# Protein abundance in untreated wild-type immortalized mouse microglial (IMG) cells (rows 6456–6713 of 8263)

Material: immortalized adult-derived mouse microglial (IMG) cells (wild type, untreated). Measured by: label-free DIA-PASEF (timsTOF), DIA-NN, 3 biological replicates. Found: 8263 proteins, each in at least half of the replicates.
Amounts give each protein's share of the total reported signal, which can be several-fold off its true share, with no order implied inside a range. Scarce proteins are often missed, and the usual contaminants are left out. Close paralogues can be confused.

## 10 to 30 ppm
* 2900026A02Rik
* Abcb1a
* Abcb4
* Abcc3
* Acd
* Acot1
* Acss1
* Acss2
* Agtpbp1
* Aig1
* Akr1b7
* Als2cl
* Ammecr1
* Anapc11
* Antxr2
* Ap1ar
* Arl15
* Asxl2
* Atg4a
* Atpsckmt
* Atrip
* Bfar
* Bicra
* Bola3
* Brpf1
* Btbd9
* Card19
* Carhsp1
* Ccdc91
* Ccdc97
* Cdc25b
* Cds2
* Cenpq
* Cep68
* Cep78
* Cerk
* Chd6
* Chpf2
* Clcn5
* Cmtr2
* Crlf2
* Crls1
* Ctsf
* Dapp1
* Daxx
* Dcaf6
* Depdc5
* Dgat1
* Dipk2a
* Dmac2
* Dmxl2
* Dnlz
* Dpy19l4
* Dus4l
* Dync2i1
* Efcab14
* Efr3b
* Ehbp1
* Eogt
* Epb41l5
* Epc1
* Exd2
* Fam118a
* Fam118b
* Fbxl15
* Fbxo11
* Fmc1
* G2e3
* Galnt11
* Gga3
* Gigyf1
* Gk5
* Gm14151
* Gm14296
* Gm49359
* Gna15
* Gtf3c6
* H2-M3
* Haus8
* Hdac5
* Hesx1
* Hmg20a
* Hmgxb4
* Hps4
* Ift80
* Igtp
* Il10rb
* Ino80b
* Itgb7
* Kat5
* Kat6a
* Kctd10
* Khdc4
* Kif18b
* Klhdc10
* Klhdc3
* Klhl26
* Lamc1
* Lcor
* Lin54
* Lin9
* Lmo2
* Lmtk2
* Lrif1
* Lrrk1
* Lyz1
* Maf1
* Magi1
* Map3k2
* Mcrip2
* Mettl17
* Mgme1
* Micall2
* Mitd1
* Mmadhc
* Mpnd
* Msh3
* Mtg2
* Mtmr10
* Mvk
* Mybl2
* Myh10
* Myl12a
* N4bp1
* Ncoa4
* Ndufaf6
* Nectin2
* Nefh
* Neurl2
* Nme6
* Nudt13
* Nuf2
* Odc1
* Pacs2
* Pak4
* Pbx2
* Pbxip1
* Phka1
* Pias1
* Pitpnm1
* Pkp2
* Poc1a
* Poglut3
* Polk
* Ppm1e
* Prkd2
* Ptar1
* Pycr1
* R3hdm2
* Rasa2
* Rbm15b
* Rlf
* Rnf130
* Rnf8
* Rps6kc1
* Rras2
* Selenoo
* Senp6
* Serpinf1
* Sgk3
* Slc25a28
* Slc25a39
* Slc6a17
* Slc7a11
* Smad3
* Smpd1
* Spop
* Sra1
* St3gal5
* Tafazzin
* Tango6
* Tbc1d22b
* Tbc1d25
* Tbc1d32
* Tbrg1
* Tcp11l1
* Terf1
* Tfeb
* Them4
* Timm17a
* Tjap1
* Tm6sf1
* Tmcc1
* Tmem143
* Tmem161b
* Tmem164
* Tmem186
* Tmem41a
* Tnfrsf26
* Tpmt
* Trdmt1
* Trhde
* Trim11
* Trim13
* Trim21
* Trim3
* Trmo
* Trmt13
* Tspyl1
* Ttc17
* Ttc21b
* Ttc7b
* Ttc9c
* Ttll4
* Ubtd1
* Ucp2
* Ung
* Usp22
* Vps37a
* Wdr47
* Xylt2
* Zbtb21
* Zbtb40
* Zdhhc5
* Zfp362
* Zkscan3
* Znf511
* Znf865

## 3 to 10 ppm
* Abhd17c
* Adhfe1
* Anapc16
* Arsa
* Blzf1
* Coa6
* Dram2
* Dxo
* Ern1
* Fam32a
* Fkbp9
* Glcci1
* Gps2
* Hpdl
* Itprip
* Kcnk12
* Kndc1
* Kptn
* L3mbtl3
* Lsm1
* Maco1
* Mrtfb
* Mterf3
* Pdrg1
* Rab40c
* Rexo1
* Rgs19
* Rimoc1
* Sec61a2
* Smpdl3a
* Sulf2
* Tab2
* Thsd4
* Tk2
* Tmem259
* Tnfrsf22
* Trim29
* Usp40
* Zfp1
* Zhx1